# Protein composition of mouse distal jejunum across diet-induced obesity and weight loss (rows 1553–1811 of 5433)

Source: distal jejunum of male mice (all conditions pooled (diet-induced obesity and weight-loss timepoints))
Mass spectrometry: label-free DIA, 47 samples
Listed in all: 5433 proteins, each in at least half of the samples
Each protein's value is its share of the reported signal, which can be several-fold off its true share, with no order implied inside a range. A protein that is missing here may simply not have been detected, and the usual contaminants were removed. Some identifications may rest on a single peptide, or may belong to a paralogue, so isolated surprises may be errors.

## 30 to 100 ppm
Aars1 (Alanine--tRNA ligase, cytoplasmic) [Q8BGQ7]; Abce1 (ATP-binding cassette sub-family E member 1) [P61222]; Abcg2 (Broad substrate specificity ATP-binding cassette transporter ABCG2) [Q7TMS5]; Abcg5 (ATP-binding cassette sub-family G member 5) [Q99PE8]; Abhd14b (Putative protein-lysine deacylase ABHD14B) [Q8VCR7]; Abhd4 ((Lyso)-N-acylphosphatidylethanolamine lipase) [Q8VD66]; Acot13 (Acyl-coenzyme A thioesterase 13) [Q9CQR4]; Acot4 (Peroxisomal succinyl-coenzyme A thioesterase) [Q8BWN8]; Actr1b (Beta-centractin) [Q8R5C5]; Adgre5 (Adhesion G protein-coupled receptor E5) [Q9Z0M6]; Adissp (Adipose-secreted signaling protein) [Q9D1K7]; Adrm1 (Proteasomal ubiquitin receptor ADRM1) [Q9JKV1]; Adsl (Adenylosuccinate lyase) [P54822]; Agpat2 (1-acyl-sn-glycerol-3-phosphate acyltransferase beta) [Q8K3K7]; Aldh16a1 (Aldehyde dehydrogenase family 16 member A1) [Q571I9]; Anp32b (Acidic leucine-rich nuclear phosphoprotein 32 family member B) [Q9EST5]; Ap1g2 (AP-1 complex subunit gamma-like 2) [O88512]; Ap3d1 (AP-3 complex subunit delta-1) [O54774]; Apoh (Beta-2-glycoprotein 1) [Q01339]; App (Amyloid-beta precursor protein) [P12023]; Arpc1a (Actin-related protein 2/3 complex subunit 1A) [Q9R0Q6]; Arsa (Arylsulfatase A) [P50428]; Arsb (Arylsulfatase B) [P50429].
Art3 (Ecto-ADP-ribosyltransferase 3) [Q8R2G4]; Aspa (Aspartoacylase) [Q8R3P0]; Ass1 (Argininosuccinate synthase) [P16460]; Atl3 (Atlastin-3) [Q91YH5]; Atp5f1e (ATP synthase F(1) complex subunit epsilon, mitochondrial) [P56382]; Atp5if1 (ATPase inhibitor, mitochondrial) [O35143]; Atp5pd (ATP synthase peripheral stalk subunit d, mitochondrial) [Q9DCX2]; Atp6v1b2 (V-type proton ATPase subunit B, brain isoform) [P62814]; Atp8a1 (Phospholipid-transporting ATPase IA) [P70704]; Bcat2 (Branched-chain-amino-acid aminotransferase, mitochondrial) [O35855]; Bcl2l15 (Bcl-2-like protein 15) [Q08ED0]; Bcs1l (Mitochondrial chaperone BCS1) [Q9CZP5]; Bst1 (ADP-ribosyl cyclase/cyclic ADP-ribose hydrolase 2) [Q64277]; Btd (Biotinidase) [Q8CIF4]; Bub3 (Mitotic checkpoint protein BUB3) [Q9WVA3]; C1qb (Complement C1q subcomponent subunit B) [P14106]; Calml4 (Calmodulin-like protein 4) [Q91WQ9]; Camk2g (Calcium/calmodulin-dependent protein kinase type II subunit gamma) [Q923T9]; Capn2 (Calpain-2 catalytic subunit) [O08529]; Casp1 (Caspase-1) [P29452]; Cbr1 (Carbonyl reductase [NADPH] 1) [P48758]; Cbr3 (Carbonyl reductase [NADPH] 3) [Q8K354]; Ccl6 (C-C motif chemokine 6) [P27784].
Ccs (Copper chaperone for superoxide dismutase) [Q9WU84]; Cct2 (T-complex protein 1 subunit beta) [P80314]; Cct5 (T-complex protein 1 subunit epsilon) [P80316]; Cct7 (T-complex protein 1 subunit eta) [P80313]; Cd9 (CD9 antigen) [P40240]; Cdc42 (Cell division control protein 42 homolog) [P60766]; Cdh13 (Cadherin-13) [Q9WTR5]; Chka (Choline kinase alpha) [O54804]; Chmp2a (Charged multivesicular body protein 2a) [Q9DB34]; Cnih4 (Protein cornichon homolog 4) [Q9CX13]; Cnn1 (Calponin-1) [Q08091]; Col4a1 (Collagen alpha-1(IV) chain) [P02463]; Cox7a1 (Cytochrome c oxidase subunit 7A1, mitochondrial) [P56392]; Cpne2 (Copine-2) [P59108]; Cst3 (Cystatin-C) [P21460]; Cstf3 (Cleavage stimulation factor subunit 3) [Q99LI7]; Cyp20a1 (Cytochrome P450 20A1) [Q8BKE6]; Cyp3a13 (Cytochrome P450 3A13) [Q64464]; Cyp4f3 (Cytochrome P450 4F3) [Q99N16]; Cyp51a1 (Lanosterol 14-alpha demethylase) [Q8K0C4]; Dbt (Lipoamide acyltransferase component of branched-chain alpha-keto acid dehydrogenase complex, mitochondrial) [P53395]; Dcps (m7GpppX diphosphatase) [Q9DAR7]; Derl3 (Derlin-3) [Q9D8K3].
Dhrs7b (Dehydrogenase/reductase SDR family member 7B) [Q99J47]; Dnaja1 (DnaJ homolog subfamily A member 1) [P63037]; Dnaja2 (DnaJ homolog subfamily A member 2) [Q9QYJ0]; Dnase1 (Deoxyribonuclease-1) [P49183]; Ece1 (Endothelin-converting enzyme 1) [Q4PZA2]; Eml2 (Echinoderm microtubule-associated protein-like 2) [Q7TNG5]; Eps8l3 (Epidermal growth factor receptor kinase substrate 8-like protein 3) [Q91WL0]; Etf1 (Eukaryotic peptide chain release factor subunit 1) [Q8BWY3]; Etfb (Electron transfer flavoprotein subunit beta) [Q9DCW4]; Exog (Nuclease EXOG, mitochondrial) [Q8C163]; Fabp6 (Gastrotropin) [P51162]; Fcgr2 (Low affinity immunoglobulin gamma Fc region receptor II) [P08101]; Fermt2 (Fermitin family homolog 2) [Q8CIB5]; Fgl2 (Fibroleukin) [P12804]; Fkbp2 (Peptidyl-prolyl cis-trans isomerase FKBP2) [P45878]; Flii (Protein flightless-1 homolog) [Q9JJ28]; G6pdx (Glucose-6-phosphate 1-dehydrogenase X) [Q00612]; Gaa (Lysosomal alpha-glucosidase) [P70699]; Galns (N-acetylgalactosamine-6-sulfatase) [Q571E4]; Galnt2 (Polypeptide N-acetylgalactosaminyltransferase 2) [Q6PB93]; Gart (Trifunctional purine biosynthetic protein adenosine-3) [Q64737]; Gde1 (Glycerophosphodiester phosphodiesterase 1) [Q9JL56]; Gla (Alpha-galactosidase A) [P51569].
Gmps (GMP synthase [glutamine-hydrolyzing]) [Q3THK7]; Gnai3 (Guanine nucleotide-binding protein G(i) subunit alpha-3) [Q9DC51]; Gnpnat1 (Glucosamine 6-phosphate N-acetyltransferase) [Q9JK38]; Gorasp2 (Golgi reassembly-stacking protein 2) [Q99JX3]; Gosr1 (Golgi SNAP receptor complex member 1) [O88630]; Gpd1 (Glycerol-3-phosphate dehydrogenase [NAD(+)], cytoplasmic) [P13707]; Gspt1 (Eukaryotic peptide chain release factor GTP-binding subunit ERF3A) [Q8R050]; H1-0 (Histone H1.0) [P10922]; H2-Q7 (H-2 class I histocompatibility antigen, Q7 alpha chain) [P14429]; H2bc21 (Histone H2B type 2-E) [Q64524]; Hebp1 (Heme-binding protein 1) [Q9R257]; Hnrnpa3 (Heterogeneous nuclear ribonucleoprotein A3) [Q8BG05]; Hp (Haptoglobin) [Q61646]; Hsp90aa1 (Heat shock protein HSP 90-alpha) [P07901]; Ifngr1 (Interferon gamma receptor 1) [P15261]; Igf2r (Cation-independent mannose-6-phosphate receptor) [Q07113]; Insr (Insulin receptor) [P15208]; Iqgap2 (Ras GTPase-activating-like protein IQGAP2) [Q3UQ44]; Itga7 (Integrin alpha-7) [Q61738]; Itgam (Integrin alpha-M) [P05555]; Itgb7 (Integrin beta-7) [P26011]; Keap1 (Kelch-like ECH-associated protein 1) [Q9Z2X8]; Kif2a (Kinesin-like protein KIF2A) [P28740].
Kyat1 (Kynurenine--oxoglutarate transaminase 1) [Q8BTY1]; Ldb3 (LIM domain-binding protein 3) [Q9JKS4]; Leg1 (Protein LEG1 homolog) [Q8C6C9]; Lgals1 (Galectin-1) [P16045]; Lhpp (Phospholysine phosphohistidine inorganic pyrophosphate phosphatase) [Q9D7I5]; Litaf (Lipopolysaccharide-induced tumor necrosis factor-alpha factor homolog) [Q9JLJ0]; Lsm4 (U6 snRNA-associated Sm-like protein LSm4) [Q9QXA5]; Lsr (Lipolysis-stimulated lipoprotein receptor) [Q99KG5]; Mapre3 (Microtubule-associated protein RP/EB family member 3) [Q6PER3]; Matr3 (Matrin-3) [Q8K310]; Mbl2 (Mannose-binding protein C) [P41317]; Mcts1 (Malignant T-cell-amplified sequence 1) [Q9DB27]; Memo1 (Protein MEMO1) [Q91VH6]; Mgat2 (Alpha-1,6-mannosyl-glycoprotein 2-beta-N-acetylglucosaminyltransferase) [Q921V5]; Mrps17 (Small ribosomal subunit protein uS17m) [Q9CQE3]; Msmo1 (Methylsterol monooxygenase 1) [Q9CRA4]; Msn (Moesin) [P26041]; mt-Nd2 (NADH-ubiquinone oxidoreductase chain 2) [P03893]; Mtx2 (Metaxin-2) [O88441]; Mybbp1a (Myb-binding protein 1A) [Q7TPV4]; Myh8 (Myosin-8) [P13542]; Naip1 (Baculoviral IAP repeat-containing protein 1a) [Q9QWK5]; Napg (Gamma-soluble NSF attachment protein) [Q9CWZ7].
Napsa (Napsin-A) [O09043]; Nat8 (N-acetyltransferase 8) [Q9JIY7]; Ncln (BOS complex subunit NCLN) [Q8VCM8]; Ndufa13 (NADH dehydrogenase [ubiquinone] 1 alpha subcomplex subunit 13) [Q9ERS2]; Ndufb2 (NADH dehydrogenase [ubiquinone] 1 beta subcomplex subunit 2, mitochondrial) [Q9CPU2]; Ndufb3 (NADH dehydrogenase [ubiquinone] 1 beta subcomplex subunit 3) [Q9CQZ6]; Ndufs8 (NADH dehydrogenase [ubiquinone] iron-sulfur protein 8, mitochondrial) [Q8K3J1]; Nectin2 (Nectin-2) [P32507]; Nedd4l (E3 ubiquitin-protein ligase NEDD4-like) [Q8CFI0]; Nsf (Vesicle-fusing ATPase) [P46460]; Nt5c2 (Cytosolic purine 5'-nucleotidase) [Q3V1L4]; Nt5c3a (Cytosolic 5'-nucleotidase 3A) [Q9D020]; Nt5c3b (7-methylguanosine phosphate-specific 5'-nucleotidase) [Q3UFY7]; Nucb1 (Nucleobindin-1) [Q02819]; Nudcd2 (NudC domain-containing protein 2) [Q9CQ48]; Nudt16 (U8 snoRNA-decapping enzyme) [Q6P3D0]; Nudt3 (Diphosphoinositol polyphosphate phosphohydrolase 1) [Q9JI46]; Orm1 (Alpha-1-acid glycoprotein 1) [Q60590]; P01636 (Ig kappa chain V-V region MOPC 149); P01654 (Ig kappa chain V-III region PC 2880/PC 1229); P01729 (Ig lambda-2 chain V region MOPC 315); P03987 (Ig gamma-3 chain C region); P2rx4 (P2X purinoceptor 4) [Q9JJX6].
Pabpc1 (Polyadenylate-binding protein 1) [P29341]; Pafah2 (Platelet-activating factor acetylhydrolase 2, cytoplasmic) [Q8VDG7]; Paip1 (Polyadenylate-binding protein-interacting protein 1) [Q8VE62]; Paox (Peroxisomal N(1)-acetyl-spermine/spermidine oxidase) [Q8C0L6]; Parp1 (Poly [ADP-ribose] polymerase 1) [P11103]; Pbld1 (Phenazine biosynthesis-like domain-containing protein 1) [Q9DCG6]; Pctp (Phosphatidylcholine transfer protein) [P53808]; Pcyox1l (Prenylcysteine oxidase 1-like) [Q8C7K6]; Pfas (Phosphoribosylformylglycinamidine synthase) [Q5SUR0]; Pfn3 (Profilin-3) [Q9DAD6]; Pgm1 (Phosphoglucomutase-1) [Q9D0F9]; Plaa (Phospholipase A-2-activating protein) [P27612]; Plgrkt (Plasminogen receptor (KT)) [Q9D3P8]; Plpp2 (Phospholipid phosphatase 2) [Q9DAX2]; Plpp3 (Phospholipid phosphatase 3) [Q99JY8]; Plscr3 (Phospholipid scramblase 3) [Q9JIZ9]; Podxl (Podocalyxin) [Q9R0M4]; Polr2g (DNA-directed RNA polymerase II subunit RPB7) [P62488]; Ppif (Peptidyl-prolyl cis-trans isomerase F, mitochondrial) [Q99KR7]; Ppm1h (Protein phosphatase 1H) [Q3UYC0]; Ppp2cb (Serine/threonine-protein phosphatase 2A catalytic subunit beta isoform) [P62715]; Ppp3r1 (Calcineurin subunit B type 1) [Q63810]; Prkag2 (5'-AMP-activated protein kinase subunit gamma-2) [Q91WG5].
Prmt5 (Protein arginine N-methyltransferase 5) [Q8CIG8]; Prrc2c (Protein PRRC2C) [Q3TLH4]; Psmd1 (26S proteasome non-ATPase regulatory subunit 1) [Q3TXS7]; Psmd10 (26S proteasome non-ATPase regulatory subunit 10) [Q9Z2X2]; Ptk7 (Inactive tyrosine-protein kinase 7) [Q8BKG3]; Ptprn (Receptor-type tyrosine-protein phosphatase-like N) [Q60673]; Rabif (Guanine nucleotide exchange factor MSS4) [Q91X96]; Rbbp5 (Retinoblastoma-binding protein 5) [Q8BX09]; Rbm47 (RNA-binding protein 47) [Q91WT8]; Reep6 (Receptor expression-enhancing protein 6) [Q9JM62]; Reg4 (Regenerating islet-derived protein 4) [Q9D8G5]; Ripk1 (Receptor-interacting serine/threonine-protein kinase 1) [Q60855]; Rnaset2a/Rnaset2b (Ribonuclease T2-A) [C0HKG5]; Rpl36a (Large ribosomal subunit protein eL42) [P83882]; Rras (Ras-related protein R-Ras) [P10833]; Rrbp1 (Ribosome-binding protein 1) [Q99PL5]; S100a9 (Protein S100-A9) [P31725]; Sart3 (Spliceosome associated factor 3, U4/U6 recycling protein) [Q9JLI8]; Sccpdh (Saccharopine dehydrogenase-like oxidoreductase) [Q8R127]; Sec24a (Protein transport protein Sec24A) [Q3U2P1]; Septin11 (Septin-11) [Q8C1B7]; Serpinf2 (Alpha-2-antiplasmin) [Q61247]; Setd3 (Actin-histidine N-methyltransferase) [Q91WC0].
Sf3a1 (Splicing factor 3A subunit 1) [Q8K4Z5]; Sgcd (Delta-sarcoglycan) [P82347]; Shtn1 (Shootin-1) [Q8K2Q9]; Slc1a5 (Neutral amino acid transporter B(0)) [P51912]; Slc35c1 (GDP-fucose transporter 1) [Q8BLX4]; Slc36a1 (Proton-coupled amino acid transporter 1) [Q8K4D3]; Slc39a14 (Metal cation symporter ZIP14) [Q75N73]; Slc43a3 (Equilibrative nucleobase transporter 1) [A2AVZ9]; Slc44a2 (Choline transporter-like protein 2) [Q8BY89]; Slc66a3 (Solute carrier family 66 member 3) [Q8C6U2]; Slc7a7 (Y+L amino acid transporter 1) [Q9Z1K8]; Snap29 (Synaptosomal-associated protein 29) [Q9ERB0]; Snap91 (Clathrin coat assembly protein AP180) [Q61548]; Snrnp200 (U5 small nuclear ribonucleoprotein 200 kDa helicase) [Q6P4T2]; Snrnp70 (U1 small nuclear ribonucleoprotein 70 kDa) [Q62376]; Snrpa1 (U2 small nuclear ribonucleoprotein A') [P57784]; Spcs1 (Signal peptidase complex subunit 1) [Q9D958]; Srprb (Signal recognition particle receptor subunit beta) [P47758]; Strn (Striatin) [O55106]; Stt3b (Dolichyl-diphosphooligosaccharide--protein glycosyltransferase subunit STT3B) [Q3TDQ1]; Suclg1 (Succinate--CoA ligase [ADP/GDP-forming] subunit alpha, mitochondrial) [Q9WUM5]; Syt1 (Synaptotagmin-1) [P46096]; Tapbp (Tapasin) [Q9R233].
Tbcb (Tubulin-folding cofactor B) [Q9D1E6]; Thsd4 (Thrombospondin type-1 domain-containing protein 4) [Q3UTY6]; Tmbim6 (Bax inhibitor 1) [Q9D2C7]; Tmed2 (Transmembrane emp24 domain-containing protein 2) [Q9R0Q3]; Tmed3 (Transmembrane emp24 domain-containing protein 3) [Q78IS1]; Tmed4 (Transmembrane emp24 domain-containing protein 4) [Q8R1V4]; Tmem167a (Protein kish-A) [Q9CR64]; Tmem254 (Transmembrane protein 254) [P0DN89]; Tmem65 (Transmembrane protein 65) [Q4VAE3]; Tmem97 (Sigma intracellular receptor 2) [Q8VD00]; Tmx3 (Protein disulfide-isomerase TMX3) [Q8BXZ1]; Top1 (DNA topoisomerase 1) [Q04750]; Trip10 (Cdc42-interacting protein 4) [Q8CJ53]; Trnt1 (CCA tRNA nucleotidyltransferase 1, mitochondrial) [Q8K1J6]; Tspan9 (Tetraspanin-9) [Q8BJU2]; Urah (5-hydroxyisourate hydrolase) [Q9CRB3]; Use1 (Vesicle transport protein USE1) [Q9CQ56]; Vamp8 (Vesicle-associated membrane protein 8) [O70404]; Vkorc1l1 (Vitamin K epoxide reductase complex subunit 1-like protein 1) [Q6TEK5]; Vnn1 (Pantetheinase) [Q9Z0K8]; Vps26b (Vacuolar protein sorting-associated protein 26B) [Q8C0E2]; Vps29 (Vacuolar protein sorting-associated protein 29) [Q9QZ88]; Vps52 (Vacuolar protein sorting-associated protein 52 homolog) [Q8C754].
Vti1b (Vesicle transport through interaction with t-SNAREs homolog 1B) [O88384]; Vwa1 (von Willebrand factor A domain-containing protein 1) [Q8R2Z5]; Xpnpep2 (Xaa-Pro aminopeptidase 2) [B1AVD1]; Xpo1 (Exportin-1) [Q6P5F9]; Xrn2 (5'-3' exoribonuclease 2) [Q9DBR1]; Ydjc (Carbohydrate deacetylase) [Q14BV6].